# Epsin 1 (EPN1) in Chlorocebus sabaeus

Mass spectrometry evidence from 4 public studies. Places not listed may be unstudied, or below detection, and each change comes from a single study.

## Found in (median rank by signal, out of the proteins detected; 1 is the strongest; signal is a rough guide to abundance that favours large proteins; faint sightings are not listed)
- Vero E6 cells (Chlorocebus sabaeus with Severe acute respiratory syndrome coronavirus 2): #1800 of 4400 (3 studies, 720 to 3900)
- Vero E6 cells: #2200 of 5100 (2 studies, 470 to 3900)
- COS-7 cells: #2900 of 7900 (1 study)